Title: Gallus gallus F1NA05 – Uncharacterized protein

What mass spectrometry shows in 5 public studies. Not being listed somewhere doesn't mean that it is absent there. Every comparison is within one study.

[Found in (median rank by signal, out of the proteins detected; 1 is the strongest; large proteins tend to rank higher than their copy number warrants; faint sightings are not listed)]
* midbrain — no. 1300 of 5800 (1 study)
* bursa of Fabricius (Gallus gallus with Reticuloendotheliosis virus) — no. 1300 of 5600 (1 study)
* chondrogenic micromass culture — no. 1400 of 5900 (1 study)

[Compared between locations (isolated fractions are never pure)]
* migrasomes (collagen) vs cell body, in Gallus gallus embryo cells: 1.8x lower (n=3)
* migrasomes (trypsin) vs cell body, in Gallus gallus embryo cells: 1.8x lower (n=2)

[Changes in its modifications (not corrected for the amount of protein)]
* S110 phosphorylation (F1NA05): 4 h incubation at 37.8 °C vs diapause, in chicken embryos (blastoderm): 2.1x higher (n=3)